# Mus musculus Tmem161a, Transmembrane protein 161A

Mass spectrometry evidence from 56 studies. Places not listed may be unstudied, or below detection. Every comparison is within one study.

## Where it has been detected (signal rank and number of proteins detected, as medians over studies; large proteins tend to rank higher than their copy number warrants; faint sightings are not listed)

cardiomyocytes: no. 2000 of 5500 (1 study)
triceps brachii muscle: no. 1200 of 2000 (1 study)
skeletal muscle: no. 1900 of 4200 (6 studies, 1400 to 3200)
tibialis anterior muscle: no. 1700 of 3000 (1 study)
gastrocnemius muscle: no. 2100 of 4100 (3 studies, 1500 to 2500)
quadriceps muscle: no. 2300 of 4700 (2 studies, 2000 to 2600)
C2C12 cells: no. 3000 of 7200 (1 study)
heart left ventricle: no. 2600 of 5100 (1 study)
Neuro-2a cells: no. 3100 of 7200 (2 studies)
heart: no. 2600 of 4900 (9 studies, middle half 2500 to 3100)
left ventricle: no. 2600 of 4800 (3 studies, 2200 to 3300)
MEF cells: no. 2800 of 5100 (1 study)
spinal cord macrophages: no. 4000 of 8400 (1 study)
right ventricle: no. 3000 of 4800 (2 studies, 2800 to 3200)
NIH-3T3 cells: no. 3700 of 6800 (1 study)
embryonic fibroblasts: no. 4200 of 8200 (5 studies, 4000 to 5500)
soleus muscle: no. 3300 of 4800 (1 study)
cardiac outflow tract: no. 3900 of 6200 (1 study)
neural stem cells: no. 4000 of 6200 (2 studies, 2200 to 5800)
dorsal root ganglion: no. 4800 of 8800 (2 studies, 4400 to 5200)
subcutaneous adipose tissue: no. 4800 of 8700 (1 study)
muscle stem cells: no. 4400 of 6900 (1 study)
microglia: no. 4600 of 7400 (1 study)
podocytes: no. 4600 of 7400 (1 study)
intestinal epithelial cells: no. 4700 of 7300 (1 study)
visceral adipose tissue: no. 5100 of 8700 (1 study)
liver: no. 5200 of 8600 (2 studies, 4800 to 5700)
testis: no. 5300 of 8600 (1 study)
CD4+ T cells: no. 5000 of 7500 (2 studies, 4800 to 5300)
embryonic stem cells: no. 5100 of 7300 (2 studies, 4400 to 5700)
glomeruli: no. 6600 of 9700 (1 study)

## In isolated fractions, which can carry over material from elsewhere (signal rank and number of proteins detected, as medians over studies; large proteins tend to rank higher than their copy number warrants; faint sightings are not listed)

hippocampus, synaptosomes: no. 2100 of 8100 (1 study)

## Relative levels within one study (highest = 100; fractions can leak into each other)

fractions of 4T1 cells: blebbisomes 100, motile vesicles 55, 2800 g pellet 35, large extracellular vesicles 31

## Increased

activated vs naive [primary B cells from mouse lymph nodes]: quantified only in Activated control (n=3)
Compound 27 Elovl1 inhibitor (7 days) vs vehicle [membrane fraction of bone marrow cells from INR leukemic mice co-cultured with bone marrow endothelial cells]: 1.5x (n=3)
Usp30 knockout vs wild type, IL-2 maintained [in vitro activated cytotoxic T lymphocytes from mouse, maintained in IL-2]: 1.7x (n=4)
Usp30 knockout vs wild type, both restimulated with anti-CD3 for 4.5 h [in vitro activated cytotoxic T lymphocytes from mouse, maintained in IL-2]: 1.9x (n=4)
Usp30 knockout vs wild type, both restimulated with anti-CD3 for 4.5 h plus cycloheximide [in vitro activated cytotoxic T lymphocytes from mouse, maintained in IL-2]: 1.8x (n=4)
pathogenic Th2 (TSLP + anti-GITR) vs classical Th2 polarisation, in HDAC1 knockout cells [in vitro polarised CD4+ T cells from spleen and lymph nodes of mice]: 1.6x (n=4)

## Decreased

4 weeks vs 1 week of age [kidney of C57BL/6J mice]: 2x (n=10)

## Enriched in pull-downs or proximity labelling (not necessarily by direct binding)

PSD95 intrabody-TurboID vs control TurboID, wild-type mice, 6 months [biotinylated proteins captured from hippocampal CA1 pyramidal neurons of mice]: quantified only in WT 6m PSD95 (n=4)